Title: Arhgef33, Rho guanine nucleotide exchange factor 33, Mus musculus [Q8BW86]

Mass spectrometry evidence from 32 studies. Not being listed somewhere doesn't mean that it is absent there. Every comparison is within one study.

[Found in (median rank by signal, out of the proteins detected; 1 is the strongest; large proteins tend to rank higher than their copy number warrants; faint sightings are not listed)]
• Purkinje cells	rank 460 of 2600 (1 study)
• cerebellum	rank 770 of 3600 (11 studies, middle half 680 to 960)
• brain	rank 2400 of 6400 (14 studies, middle half 1900 to 3400)
• hippocampus	rank 3600 of 7800 (2 studies, 3200 to 4000)
• liver	rank 4900 of 11000 (1 study)
• kidney	rank 5300 of 11000 (1 study)

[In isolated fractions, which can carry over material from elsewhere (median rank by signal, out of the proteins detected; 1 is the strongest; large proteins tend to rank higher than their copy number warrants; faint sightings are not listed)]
• cerebellum, synaptic membranes	rank 140 of 3000 (1 study)
• striatum, synaptic membranes	rank 240 of 3000 (1 study)
• brain, membranes	rank 890 of 4300 (2 studies, 850 to 930)

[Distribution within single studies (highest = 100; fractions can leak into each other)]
• brain 100, liver 23, kidney 19
• cerebellum 100

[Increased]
• brain of C57BL/6J mice | 4 weeks vs 1 week of age | 1.6× (n=9)

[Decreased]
• YFP-high sorted Purkinje neurons of mice | Mfn2 knockout vs control, at 8 weeks | 5.1× (n=3)

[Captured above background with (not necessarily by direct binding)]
• biotin-labeled proteins enriched from mouse cerebellum after in vivo photo-proximity labeling with GRID2 nanobody Nb381-DBF and labeling reagent 1 | light irradiation (100 mA) vs no light | 2.2× (n=2)
• biotin-labeled proteins enriched from mouse cerebellum after in vivo photo-proximity labeling with GRID2 nanobody Nb381-DBF and labeling reagent 2 | light irradiation (100 mA) vs no light | 5.6× (n=2)
• biotin-labeled proteins enriched from mouse cerebellum after in vivo photo-proximity labeling with GRID2 nanobody Nb381-DBF and labeling reagent 2 | light irradiation (50 mA) vs 0 mA | 5× (n=2)
• biotin-labeled proteins enriched from mouse cerebellum after in vivo photo-proximity labeling with GRID2 nanobody Nb381-DBF and labeling reagent 3 (Hyd-PEG4-dBt) | light irradiation (100 mA) vs no light | 4.1× (n=2)
• biotin-labeled proteins enriched from mouse cerebellum after in vivo photo-proximity labeling with labeling reagent 2 | Nb381-DBF (GRID2-targeted) vs MBF-COOH photosensitizer | 6.7× (n=2)

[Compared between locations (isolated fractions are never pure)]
• Mus musculus synaptic membranes | cerebellum vs hippocampus, males | 11× higher (n=4)
• Mus musculus | kidney vs brain | 5.2× lower (n=2)
• Mus musculus | liver vs brain | 4.5× lower (n=2)